**Serine hydrolases captured by the alkyne phosphonate probe JB-159 in Plasmodium falciparum 3D7**

Proteins from cultured Plasmodium falciparum 3D7 blood-stage parasites were labelled with JB-159, a lipid-like mixed alkyl/aryl phosphonate carrying an alkyne handle, or left without probe. Phosphonates of this kind react covalently with the active-site serine of serine hydrolases. Labelled proteins were tagged with biotin by click chemistry, pulled down on streptavidin beads and quantified by label-free mass spectrometry. Proteins that bind the beads nonspecifically appear on both sides, so enrichment over the no-probe pull-down marks probe targets.

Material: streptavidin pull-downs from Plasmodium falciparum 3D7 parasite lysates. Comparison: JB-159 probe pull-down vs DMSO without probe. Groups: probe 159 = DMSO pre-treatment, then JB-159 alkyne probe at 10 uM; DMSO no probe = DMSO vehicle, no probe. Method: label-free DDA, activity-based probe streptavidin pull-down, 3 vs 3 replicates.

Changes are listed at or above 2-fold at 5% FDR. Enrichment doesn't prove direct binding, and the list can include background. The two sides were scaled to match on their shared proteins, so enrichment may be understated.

Of 79 proteins compared, 3 were enriched.

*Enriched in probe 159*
gene	protein id	description	fold	q
PF3D7_0709700	Q8IBZ2	Prodrug activation and resistance esterase	14x	5e-06
PF3D7_1120400	Q8IIG3	Alpha/beta hydrolase fold domain containing protein, putative	13x	5e-05
PF3D7_1038900	Q8IJ22	Esterase, putative	3.6x	8e-05

The enriched proteins are all hydrolases: the prodrug activation and resistance esterase (PARE), an alpha/beta hydrolase fold protein and a putative esterase, consistent with a probe aimed at serine hydrolases. PARE is the esterase that activates certain ester prodrugs in the parasite, and its loss confers resistance to them.